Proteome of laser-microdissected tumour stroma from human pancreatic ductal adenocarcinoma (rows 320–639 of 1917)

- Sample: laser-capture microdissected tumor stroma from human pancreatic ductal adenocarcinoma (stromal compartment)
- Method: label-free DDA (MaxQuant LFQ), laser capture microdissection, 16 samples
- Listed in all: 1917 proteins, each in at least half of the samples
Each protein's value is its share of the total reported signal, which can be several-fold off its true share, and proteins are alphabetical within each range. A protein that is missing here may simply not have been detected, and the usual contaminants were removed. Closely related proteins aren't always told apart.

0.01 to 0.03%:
- ACAA2 (3-ketoacyl-CoA thiolase, mitochondrial)
- ACADVL (Very long-chain specific acyl-CoA dehydrogenase, mitochondrial)
- ACO1 (Cytoplasmic aconitate hydratase)
- ADH1B/ADH4 (All-trans-retinol dehydrogenase [NAD(+)] ADH1B)
- ADH5 (Alcohol dehydrogenase class-3)
- AGT (Angiotensinogen)
- AHCY (Adenosylhomocysteinase)
- AKR1B1 (Aldo-keto reductase family 1 member B1)
- ALDH1B1 (Aldehyde dehydrogenase X, mitochondrial)
- ALDH2 (Aldehyde dehydrogenase, mitochondrial)
- ALDH9A1 (4-trimethylaminobutyraldehyde dehydrogenase)
- ALDOC (Fructose-bisphosphate aldolase C)
- AMBP (Protein AMBP)
- ANP32A/ANP32D/ANP32CP (Acidic leucine-rich nuclear phosphoprotein 32 family member A)
- ANXA3 (Annexin A3)
- ANXA7 (Annexin A7)
- AOC3/AOC2 (Amine oxidase [copper-containing] 3)
- AP2A1 (AP-2 complex subunit alpha-1)
- AP2B1 (AP-2 complex subunit beta)
- APMAP (Adipocyte plasma membrane-associated protein)
- APOD (Apolipoprotein D)
- APOE (Apolipoprotein E)
- APOH (Beta-2-glycoprotein 1)
- APRT (Adenine phosphoribosyltransferase)
- ARF4 (ADP-ribosylation factor 4)
- ARHGDIA (Rho GDP-dissociation inhibitor 1)
- ARHGDIB (Rho GDP-dissociation inhibitor 2)
- ARPC5 (Actin-related protein 2/3 complex subunit 5)
- ATIC (Bifunctional purine biosynthesis protein ATIC)
- ATP2A2 (Sarcoplasmic/endoplasmic reticulum calcium ATPase 2)
- ATP5PO (ATP synthase peripheral stalk subunit OSCP, mitochondrial)
- AZGP1 (Zinc-alpha-2-glycoprotein)
- C1QB (Complement C1q subcomponent subunit B)
- C1R (Complement C1r subcomponent)
- C1S (Complement C1s subcomponent)
- C4BPA (C4b-binding protein alpha chain)
- C7 (Complement component C7)
- C8B (Complement component C8 beta chain)
- C8G (Complement component C8 gamma chain)
- CA1 (Carbonic anhydrase 1)
- CAPN1 (Calpain-1 catalytic subunit)
- CAPN2 (Calpain-2 catalytic subunit)
- CAPNS1/CAPNS2 (Calpain small subunit 1)
- CAPZA2 (F-actin-capping protein subunit alpha-2)
- CAT (Catalase)
- CAV1/CAV3 (Caveolin-1)
- CCT2 (T-complex protein 1 subunit beta)
- CCT3 (T-complex protein 1 subunit gamma)
- CCT4 (T-complex protein 1 subunit delta)
- CCT5 (T-complex protein 1 subunit epsilon)
- CCT6A (T-complex protein 1 subunit zeta)
- CCT7 (T-complex protein 1 subunit eta)
- CCT8 (T-complex protein 1 subunit theta)
- CD55 (Complement decay-accelerating factor)
- CD59 (CD59 glycoprotein)
- CHD9 (Chromodomain-helicase-DNA-binding protein 9)
- CLEC3B (Tetranectin)
- CLIC4 (Chloride intracellular channel protein 4)
- CMPK1 (UMP-CMP kinase)
- COL10A1 (Collagen alpha-1(X) chain)
- COL18A1 (Collagen alpha-1(XVIII) chain)
- COL21A1 (Collagen alpha-1(XXI) chain)
- COL5A1 (Collagen alpha-1(V) chain)
- COL8A1 (Collagen alpha-1(VIII) chain)
- COPB1 (Coatomer subunit beta)
- COPB2 (Coatomer subunit beta')
- COPG1 (Coatomer subunit gamma-1)
- CORO1A (Coronin-1A)
- CORO1C/CORO6 (Coronin-1C)
- COTL1 (Coactosin-like protein)
- CS (Citrate synthase, mitochondrial)
- CTHRC1 (Collagen triple helix repeat-containing protein 1)
- CTSB (Cathepsin B)
- CTSG (Cathepsin G)
- CTTN (Src substrate cortactin)
- CYB5A (Cytochrome b5)
- DARS1 (Aspartate--tRNA ligase, cytoplasmic)
- DBN1 (Drebrin)
- DCTN1 (Dynactin subunit 1)
- DCTN2 (Dynactin subunit 2)
- DDAH2 (Putative hydrolase DDAH2)
- DDOST (Dolichyl-diphosphooligosaccharide--protein glycosyltransferase 48 kDa subunit)
- DDX17 (Probable ATP-dependent RNA helicase DDX17)
- DDX39B (Spliceosome RNA helicase DDX39B)
- DHX9 (ATP-dependent RNA helicase A)
- DLST (Dihydrolipoyllysine-residue succinyltransferase component of 2-oxoglutarate dehydrogenase complex, mitochondrial)
- DNM2 (Dynamin-2)
- EEA1 (Early endosome antigen 1)
- EEF1B2 (Elongation factor 1-beta)
- EFEMP2 (EGF-containing fibulin-like extracellular matrix protein 2)
- EFHD2 (EF-hand domain-containing protein D2)
- EHD1 (EH domain-containing protein 1)
- EHD2 (EH domain-containing protein 2)
- EIF2S3/EIF2S3B (Eukaryotic translation initiation factor 2 subunit 3)
- EIF3C/EIF3CL (Eukaryotic translation initiation factor 3 subunit C)
- EIF5A/EIF5AL1/EIF5A2 (Eukaryotic translation initiation factor 5A-1)
- ELMO2 (Engulfment and cell motility protein 2)
- ELN (Elastin)
- EPB41L2 (Band 4.1-like protein 2)
- EPHX1 (Epoxide hydrolase 1)
- ERP29 (Endoplasmic reticulum resident protein 29)
- ERP44 (Endoplasmic reticulum resident protein 44)
- ESYT1 (Extended synaptotagmin-1)
- FAP (Prolyl endopeptidase FAP)
- FAT3 (Protocadherin Fat 3)
- FERMT2 (Fermitin family homolog 2)
- FKBP1A (Peptidyl-prolyl cis-trans isomerase FKBP1A)
- FMOD (Fibromodulin)
- FSCN1 (Fascin)
- G6PD (Glucose-6-phosphate 1-dehydrogenase)
- GARS1 (Glycine--tRNA ligase)
- GDI1 (Rab GDP dissociation inhibitor alpha)
- GGT5 (Glutathione hydrolase 5 proenzyme)
- GNB1/GNB3 (Guanine nucleotide-binding protein G(I)/G(S)/G(T) subunit beta-1)
- GNB2 (Guanine nucleotide-binding protein G(I)/G(S)/G(T) subunit beta-2)
- GOT2 (Aspartate aminotransferase, mitochondrial)
- GPX1 (Glutathione peroxidase 1)
- GSR (Glutathione reductase, mitochondrial)
- GSTO1 (Glutathione S-transferase omega-1)
- GTF3C1 (General transcription factor 3C polypeptide 1)
- H1-4/H1-1/H1-6 (Histone H1.4)
- H2AZ2/H2AZ1 (Histone H2A.V)
- HADHA (Trifunctional enzyme subunit alpha, mitochondrial)
- HADHB (Trifunctional enzyme subunit beta, mitochondrial)
- HK1 (Hexokinase-1)
- HLA-A (HLA class I histocompatibility antigen, A alpha chain)
- HLA-B (HLA class I histocompatibility antigen, B alpha chain)
- HLA-DRA (HLA class II histocompatibility antigen, DR alpha chain)
- HLA-DRB1 (HLA class II histocompatibility antigen, DRB1 beta chain)
- HNRNPA1/HNRNPA1L2 (Heterogeneous nuclear ribonucleoprotein A1)
- HNRNPA3 (Heterogeneous nuclear ribonucleoprotein A3)
- HNRNPC (Heterogeneous nuclear ribonucleoproteins C1/C2)
- HNRNPD (Heterogeneous nuclear ribonucleoprotein D0)
- HNRNPH1 (Heterogeneous nuclear ribonucleoprotein H)
- HRG (Histidine-rich glycoprotein)
- HSPA4 (Heat shock 70 kDa protein 4)
- HYOU1 (Hypoxia up-regulated protein 1)
- IDH1 (Isocitrate dehydrogenase [NADP] cytoplasmic)
- IGHA2 (Immunoglobulin alpha-2 heavy chain)
- IGHV4-61/IGHV4-59/IGHV4-34/… (Immunoglobulin heavy variable 4-61)
- IGKV3-20 (Immunoglobulin kappa variable 3-20)
- ILF2 (Interleukin enhancer-binding factor 2)
- ILF3 (Interleukin enhancer-binding factor 3)
- ILK (Scaffold protein ILK)
- ITGAV (Integrin alpha-V)
- ITIH3 (Inter-alpha-trypsin inhibitor heavy chain H3)
- JCHAIN (Immunoglobulin J chain)
- JUP (Junction plakoglobin)
- KCTD12/KCTD16/KCTD8 (BTB/POZ domain-containing protein KCTD12)
- KIF5B/KIF5C/KIF5A (Kinesin-1 heavy chain)
- KPNB1 (Importin subunit beta-1)
- KRT18 (Keratin, type I cytoskeletal 18)
- KTN1/MARF1 (Kinectin)
- LAMA4 (Laminin subunit alpha-4)
- LASP1 (LIM and SH3 domain protein 1)
- LGALS3BP (Galectin-3-binding protein)
- LIMS1/LIMS3 (LIM and senescent cell antigen-like-containing domain protein 1)
- LMAN1 (Protein ERGIC-53)
- LMCD1 (LIM and cysteine-rich domains protein 1)
- LRRC59 (Leucine-rich repeat-containing protein 59)
- LTA4H (Leukotriene A-4 hydrolase)
- LXN (Latexin)
- LYZ (Lysozyme C)
- MACROH2A1 (Core histone macro-H2A.1)
- MAPRE1 (Microtubule-associated protein RP/EB family member 1)
- MARCKS (Myristoylated alanine-rich C-kinase substrate)
- MAT2B (Methionine adenosyltransferase 2 subunit beta)
- MFAP5 (Microfibrillar-associated protein 5)
- MFGE8 (Lactadherin)
- MNDA (Myeloid cell nuclear differentiation antigen)
- MPO (Myeloperoxidase)
- MRC2 (C-type mannose receptor 2)
- MTHFD1 (C-1-tetrahydrofolate synthase, cytoplasmic)
- MTPN (Myotrophin)
- MYL1/MYL3 (Myosin light chain 1/3, skeletal muscle isoform)
- MYLK (Myosin light chain kinase, smooth muscle)
- MYO1D (Unconventional myosin-Id)
- NAGK (N-acetyl-D-glucosamine kinase)
- NAMPT (Nicotinamide phosphoribosyltransferase)
- NAPA/NAPB (Alpha-soluble NSF attachment protein)
- NEXN (Nexilin)
- NID1 (Nidogen-1)
- NSFL1C (NSFL1 cofactor p47)
- NUCB1 (Nucleobindin-1)
- OLFM4 (Olfactomedin-4)
- OLFML3 (Olfactomedin-like protein 3)
- P4HA1 (Prolyl 4-hydroxylase subunit alpha-1)
- PABPC1/PABPC1L (Polyadenylate-binding protein 1)
- PAFAH1B1 (Platelet-activating factor acetylhydrolase IB subunit beta)
- PARVA/PARVB (Alpha-parvin)
- PCBP1 (Poly(rC)-binding protein 1)
- PDLIM1 (PDZ and LIM domain protein 1)
- PDLIM4 (PDZ and LIM domain protein 4)
- PFKP (ATP-dependent 6-phosphofructokinase, platelet type)
- PGLS (6-phosphogluconolactonase)
- PGM2 (Phosphopentomutase)
- PHB1 (Prohibitin 1)
- PHB2 (Prohibitin-2)
- PLIN3 (Perilipin-3)
- PML (Protein PML)
- PODN (Podocan)
- PPA1 (Inorganic pyrophosphatase)
- PPP1CA (Serine/threonine-protein phosphatase PP1-alpha catalytic subunit)
- PPP1R12A (Protein phosphatase 1 regulatory subunit 12A)
- PPP2R1A (Serine/threonine-protein phosphatase 2A 65 kDa regulatory subunit A alpha isoform)
- PRDX2 (Peroxiredoxin-2)
- PRDX3 (Thioredoxin-dependent peroxide reductase, mitochondrial)
- PRDX4 (Peroxiredoxin-4)
- PRKDC (DNA-dependent protein kinase catalytic subunit)
- PRPF6 (Pre-mRNA-processing factor 6)
- PSAP (Prosaposin)
- PSMA1 (Proteasome subunit alpha type-1)
- PSMA5 (Proteasome subunit alpha type-5)
- PSMA6 (Proteasome subunit alpha type-6)
- PSMA7/PSMA8 (Proteasome subunit alpha type-7)
- PSMB1 (Proteasome subunit beta type-1)
- PSMD11 (26S proteasome non-ATPase regulatory subunit 11)
- PSMD3 (26S proteasome non-ATPase regulatory subunit 3)
- PSME1 (Proteasome activator complex subunit 1)
- PSME2 (Proteasome activator complex subunit 2)
- PTBP1 (Polypyrimidine tract-binding protein 1)
- PTK7 (Inactive tyrosine-protein kinase 7)
- PYGB (Glycogen phosphorylase, brain form)
- RAB11B/RAB11A (Ras-related protein Rab-11B)
- RAB14 (Ras-related protein Rab-14)
- RAB2A (Ras-related protein Rab-2A)
- RAB5C (Ras-related protein Rab-5C)
- RAB7A (Ras-related protein Rab-7a)
- RAN (GTP-binding nuclear protein Ran)
- RAP1B/RAP1BL (Ras-related protein Rap-1b)
- RCN1 (Reticulocalbin-1)
- RCN3 (Reticulocalbin-3)
- RHOA (Transforming protein RhoA)
- RNPEP (Aminopeptidase B)
- RPL10A (Large ribosomal subunit protein uL1)
- RPL11 (Large ribosomal subunit protein uL5)
- RPL12 (Large ribosomal subunit protein uL11)
- RPL13 (Large ribosomal subunit protein eL13)
- RPL13A/RPL13AP3 (Large ribosomal subunit protein uL13)
- RPL18 (Large ribosomal subunit protein eL18)
- RPL22 (Large ribosomal subunit protein eL22)
- RPL27 (Large ribosomal subunit protein eL27)
- RPL30 (Large ribosomal subunit protein eL30)
- RPL5 (Large ribosomal subunit protein uL18)
- RPL6 (Large ribosomal subunit protein eL6)
- RPL7A (Large ribosomal subunit protein eL8)
- RPL9 (Large ribosomal subunit protein uL6)
- RPLP0/RPLP0P6 (Large ribosomal subunit protein uL10)
- RPS12 (Small ribosomal subunit protein eS12)
- RPS13 (Small ribosomal subunit protein uS15)
- RPS14 (Small ribosomal subunit protein uS11)
- RPS18 (Small ribosomal subunit protein uS13)
- RPS2 (Small ribosomal subunit protein uS5)
- RPS20 (Small ribosomal subunit protein uS10)
- RPS3A (Small ribosomal subunit protein eS1)
- RPS4X (Small ribosomal subunit protein eS4, X isoform)
- RPS6 (Small ribosomal subunit protein eS6)
- RSU1 (Ras suppressor protein 1)
- SAMHD1 (Deoxynucleoside triphosphate triphosphohydrolase SAMHD1)
- SARS1 (Serine--tRNA ligase, cytoplasmic)
- SEC31A (Protein transport protein Sec31A)
- SEPTIN9 (Septin-9)
- SERPINB6 (Serpin B6)
- SERPIND1 (Heparin cofactor 2)
- SET (Protein SET)
- SFPQ (Splicing factor, proline- and glutamine-rich)
- SFXN3 (Sideroflexin-3)
- SLC25A3 (Solute carrier family 25 member 3)
- SLC25A6 (ADP/ATP translocase 3)
- SNX1 (Sorting nexin-1)
- SNX2 (Sorting nexin-2)
- SNX3 (Sorting nexin-3)
- SOD3 (Extracellular superoxide dismutase [Cu-Zn])
- SORBS1 (Sorbin and SH3 domain-containing protein 1)
- SPARC (SPARC)
- SPON1 (Spondin-1)
- SQOR (Sulfide:quinone oxidoreductase, mitochondrial)
- ST13 (Hsc70-interacting protein)
- STIP1 (Stress-induced-phosphoprotein 1)
- STT3A (Dolichyl-diphosphooligosaccharide--protein glycosyltransferase subunit STT3A)
- SYNCRIP (Heterogeneous nuclear ribonucleoprotein Q)
- TCP1 (T-complex protein 1 subunit alpha)
- TGFB1I1 (Transforming growth factor beta-1-induced transcript 1 protein)
- TIMP1 (Metalloproteinase inhibitor 1)
- TMED10 (Transmembrane emp24 domain-containing protein 10)
- TMED9 (Transmembrane emp24 domain-containing protein 9)
- TMEM43 (Transmembrane protein 43)
- TPP1 (Tripeptidyl-peptidase 1)
- TPSAB1/TPSB2/TPSD1/… (Tryptase alpha/beta-1)
- TUBA1A/TUBA3E (Tubulin alpha-1A chain)
- TUBB3 (Tubulin beta-3 chain)
- TUFM (Elongation factor Tu, mitochondrial)
- TXN (Thioredoxin)
- UBE2N (Ubiquitin-conjugating enzyme E2 N)
- UCHL1 (Ubiquitin carboxyl-terminal hydrolase isozyme L1)
- UGDH (UDP-glucose 6-dehydrogenase)
- USO1 (General vesicular transport factor p115)
- USP5/USP13 (Ubiquitin carboxyl-terminal hydrolase 5)
- UTRN (Utrophin)
- VARS1 (Valine--tRNA ligase)
- VDAC3 (Non-selective voltage-gated ion channel VDAC3)
- VPS35 (Vacuolar protein sorting-associated protein 35)
- WARS1 (Tryptophan--tRNA ligase, cytoplasmic)
- XRCC5 (X-ray repair cross-complementing protein 5)
- YWHAG (14-3-3 protein gamma)
- YWHAQ (14-3-3 protein theta)
- ZYX (Zyxin)

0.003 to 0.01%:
- AARS1 (Alanine--tRNA ligase, cytoplasmic)
- ACTR1A (Alpha-centractin)
- AFM (Afamin)
- ASPH (Aspartyl/asparaginyl beta-hydroxylase)
- ATP5F1C (ATP synthase F(1) complex subunit gamma, mitochondrial)
- BASP1 (Brain acid soluble protein 1)
- C2 (Complement C2)
- CCDC80 (Coiled-coil domain-containing protein 80)
- GLOD4 (Glyoxalase domain-containing protein 4)
- IMMT (MICOS complex subunit MIC60)
- MPRIP (Myosin phosphatase Rho-interacting protein)
- NPM1 (Nucleophosmin)
- YBX1/YBX2 (Y-box-binding protein 1)